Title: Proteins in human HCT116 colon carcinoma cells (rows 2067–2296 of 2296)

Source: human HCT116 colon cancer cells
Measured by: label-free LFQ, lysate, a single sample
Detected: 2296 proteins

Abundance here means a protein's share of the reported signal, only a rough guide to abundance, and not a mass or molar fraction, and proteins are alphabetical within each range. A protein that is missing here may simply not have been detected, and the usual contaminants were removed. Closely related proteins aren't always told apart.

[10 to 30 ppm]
AAAS [Q9NRG9]
ABI1 [Q8IZP0]
ACTR10 [Q9NZ32]
ALDH16A1 [Q8IZ83]
ARFGAP1 [Q8N6T3]
ARL6IP5 [O75915]
ATP2B1 [P20020]
BARGIN/SH3BP1 [Q6ZT62]
CCDC25 [Q86WR0]
CD2AP [Q9Y5K6]
CDC123 [O75794]
CDC73 [Q6P1J9]
CDK5 [Q00535]
CHMP3 [Q9Y3E7]
CHMP7 [Q8WUX9]
COA7 [Q96BR5]
COIL [P38432]
CTNNBL1 [Q8WYA6]
CTPS2 [Q9NRF8]
CTU2 [Q2VPK5]
CWC22 [Q9HCG8]
DCTN5 [Q9BTE1]
DCUN1D5/DCUN1D4 [Q9BTE7]
DPH5 [Q9H2P9]
DRAP1 [Q14919]
DSCC1 [Q9BVC3]
DYNLT1 [P63172]
EDC3 [Q96F86]
EIF2B4 [Q9UI10]
EMC8 [O43402]
EML4 [Q9HC35]
EPS15L1 [Q9UBC2]
EXOSC10 [Q01780]
FAM114A2 [Q9NRY5]
FBXO22 [Q8NEZ5]
FKBP8 [Q14318]
GEMIN4 [P57678]
GLMN [Q92990]
GLUL [P15104]
GMPR2 [Q9P2T1]
GOPC [Q9HD26]
GPKOW [Q92917]
GPN1 [Q9HCN4]
GRN [P28799]
GSK3B [P49841]
GTF2A1 [P52655]
GTF2E1 [P29083]
GTF3C1 [Q12789]
GTF3C5 [Q9Y5Q8]
HIBADH [P31937]
HIGD1A [Q9Y241]
HIP1R [O75146]
HSPA14 [Q0VDF9]
IAH1 [Q2TAA2]
KCMF1 [Q9P0J7]
KIF23 [Q02241]
KIF2C [Q99661]
KIF4A/KIF4B [O95239]
KIFBP [Q96EK5]
LANCL2 [Q9NS86]
LRSAM1 [Q6UWE0]
LSM14B [Q9BX40]
MFAP1 [P55081]
MMUT [P22033]
MRPL22 [Q9NWU5]
MRPL40 [Q9NQ50]
MRPL48 [Q96GC5]
MRPL9 [Q9BYD2]
MRPS25 [P82663]
MTERF3 [Q96E29]
NAF1 [Q96HR8]
NAPRT [Q6XQN6]
NCBP2/NCBP2L [P52298]
NDUFAF2 [Q8N183]
NDUFB5 [O43674]
NELFE [P18615]
NFS1 [Q9Y697]
NUP43 [Q8NFH3]
OTUD6B [Q8N6M0]
OXSM [Q9NWU1]
PACSIN3 [Q9UKS6]
PIP4K2C [Q8TBX8]
POLDIP3 [Q9BY77]
POLR2J/POLR2J3/POLR2J2 [P52435]
POP1 [Q99575]
PRPF38A [Q8NAV1]
PTRHD1 [Q6GMV3]
RAB18 [Q9NP72]
RANBP9/RANBP10 [Q96S59]
RIOK2 [Q9BVS4]
ROCK2 [O75116]
RPE/RPEL1 [Q96AT9]
RTF2 [Q9BY42]
SETD3 [Q86TU7]
SHPK [Q9UHJ6]
SLC29A1 [Q99808]
SMARCAD1 [Q9H4L7]
SMARCD2 [Q92925]
SP100/SP140L [P23497]
SPATS2 [Q86XZ4]
STK26 [Q9P289]
STT3B [Q8TCJ2]
THOC6 [Q86W42]
TMA16 [Q96EY4]
TMEM70 [Q9BUB7]
TOMM7 [Q9P0U1]
UBE2G1 [P62253]
VPS28 [Q9UK41]
WBP11 [Q9Y2W2]
WDR26 [Q9H7D7]
XPNPEP3 [Q9NQH7]
ZNF428 [Q96B54]

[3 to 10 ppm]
ACADSB [P45954]
AFG2A [Q8NB90]
ANAPC1 [Q9H1A4]
ANKHD1 [Q8IWZ3]
ARID1A [O14497]
ASS1 [P00966]
ATAD3B [Q5T9A4]
BAG4 [O95429]
BCL10 [O95999]
BMI1 [P35226]
BRAT1 [Q6PJG6]
C8orf82 [Q6P1X6]
CDC27 [P30260]
CDK7/DCLK3 [P50613]
CDKN1A [P38936]
CENPV [Q7Z7K6]
CHAC2 [Q8WUX2]
CHCHD4 [Q8N4Q1]
CLIC4 [Q9Y696]
CNOT3 [O75175]
CTR9 [Q6PD62]
CWC27 [Q6UX04]
DHX16 [O60231]
DHX29 [Q7Z478]
DHX37 [Q8IY37]
DHX8 [Q14562]
DNAAF5 [Q86Y56]
DNAJC17 [Q9NVM6]
DNMBP [Q6XZF7]
DPH2 [Q9BQC3]
DUSP12 [Q9UNI6]
ECSIT [Q9BQ95]
EGLN1 [Q9GZT9]
ELP4 [Q96EB1]
ERCC6L [Q2NKX8]
FAM114A1 [Q8IWE2]
FANCI [Q9NVI1]
FASTKD2 [Q9NYY8]
FBXO6 [Q9NRD1]
FKBP10 [Q96AY3]
FLAD1 [Q8NFF5]
GAK [O14976]
GOSR2 [O14653]
GPX1 [P07203]
GSTZ1 [O43708]
GTF2B [Q00403]
GTF3C3 [Q9Y5Q9]
GTF3C4 [Q9UKN8]
HAUS7 [Q99871]
HEATR3 [Q7Z4Q2]
HPF1 [Q9NWY4]
HSDL1 [Q3SXM5]
IGF2R [P11717]
INTS14 [Q96SY0]
ISY1 [Q9ULR0]
KIF15 [Q9NS87]
KLC3 [Q6P597]
MALT1 [Q9UDY8]
MAPRE2 [Q15555]
MAPT [P10636]
METTL16 [Q86W50]
MRPL16 [Q9NX20]
MRPL57 [Q9BQC6]
MTA1 [Q13330]
MTPAP [Q9NVV4]
NCK1/NCK2 [P16333]
NDUFAF4 [Q9P032]
NELFCD [Q8IXH7]
NMNAT1 [Q9HAN9]
NOL9 [Q5SY16]
NUDT19 [A8MXV4]
OSBPL11/OSBPL10 [Q9BXB4]
OSBPL8 [Q9BZF1]
PARP4 [Q9UKK3]
PHLDA2 [Q53GA4]
PLXNB2/PLXNC1/PLXND1/… [O15031]
POLR1B [Q9H9Y6]
POLRMT [O00411]
PON2 [Q15165]
PPIC [P45877]
PROCR [Q9UNN8]
PSME4 [Q14997]
RABEPK [Q7Z6M1]
RBM12B [Q8IXT5]
RIPK1 [Q13546]
RNGTT [O60942]
RNMT [O43148]
RRM2B [Q7LG56]
SLAIN2 [Q9P270]
SLC1A3 [P43003]
SLK [Q9H2G2]
SMARCA4/SMARCA2 [P51532]
SNTB2 [Q13425]
SPC24 [Q8NBT2]
SRPK2/SRPK3 [P78362]
STAMBP [O95630]
STXBP2 [Q15833]
SYNJ2BP [P57105]
TNIK [Q9UKE5]
TRIP10 [Q15642]
TRIP12 [Q14669]
UGP2 [Q16851]
UNC119 [Q13432]
WDR45B [Q5MNZ6]
YTHDC1 [Q96MU7]
ZCCHC3 [Q9NUD5]
ZCCHC8 [Q6NZY4]

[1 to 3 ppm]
ACTR5 [Q9H9F9]
APC [P25054]
CBX2 [Q14781]
ISCU [Q9H1K1]
KIAA2013 [Q8IYS2]
LGALSL [Q3ZCW2]
MAEA [Q7L5Y9]
MAGED1 [Q9Y5V3]
NSMCE4A [Q9NXX6]
PAXX [Q9BUH6]
PDXP [Q96GD0]